CELE_F20G2.2 – DeHydrogenases, Short chain, Caenorhabditis elegans

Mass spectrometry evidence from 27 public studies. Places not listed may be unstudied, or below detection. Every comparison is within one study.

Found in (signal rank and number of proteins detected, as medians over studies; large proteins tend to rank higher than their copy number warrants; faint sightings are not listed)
* dauer larva [#200 of 3100 (1 study)]
* larva [#560 of 3300 (1 study)]
* whole organism [#740 of 4100 (6 studies, 500 to 1100)]
* whole body [#790 of 4700 (7 studies, 470 to 1200)]
* whole animal [#800 of 4700 (4 studies, 440 to 950)]
* whole worm [#540 of 1400 (1 study)]
* gonad [#800 of 2500 (1 study)]
* young adult [#1300 of 5200 (2 studies, 1300 to 1400)]
* adult worm [#860 of 2100 (1 study)]
* L4 larva [#840 of 1700 (1 study)]
* embryo [#930 of 1900 (1 study)]
* intestine [#1100 of 2100 (1 study)]

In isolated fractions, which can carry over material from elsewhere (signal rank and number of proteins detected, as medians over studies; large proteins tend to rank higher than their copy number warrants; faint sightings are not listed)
* whole-animal lysate, soluble fraction [#640 of 4000 (1 study)]

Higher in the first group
* daf-2(e1370) vs wild type, both at day 15 of adulthood, in whole adult C. elegans worms: 1.6× (n=4)

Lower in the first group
* adult day 10 vs adult day 1, in single whole adult Caenorhabditis elegans worms: 1.8× (n=10)
* adult day 10 vs adult day 5, in single whole adult Caenorhabditis elegans worms: 2.1× (n=10)
* L3 larvae (exiting dauer) vs dauer larvae, in whole daf-2(e1370) mutant Caenorhabditis elegans larvae: 3.8× (n=3)
* day 5 vs day 1 of adulthood, wild type, in whole adult C. elegans worms: 1.8× (n=4)
* day 15 vs day 1 of adulthood, wild type, in whole adult C. elegans worms: 1.8× (n=4)
* 200 µg/mL silica nanoparticles vs water mock control, in whole 4-day-old adult Caenorhabditis elegans EG1285 unc-47p::GFP GABAergic reporter worms: 1.5× (n=6)

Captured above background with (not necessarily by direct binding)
* GCN-1 pull-down vs N2 control, in GFP-Trap pull-downs from Caenorhabditis elegans: 3.1× (n=3)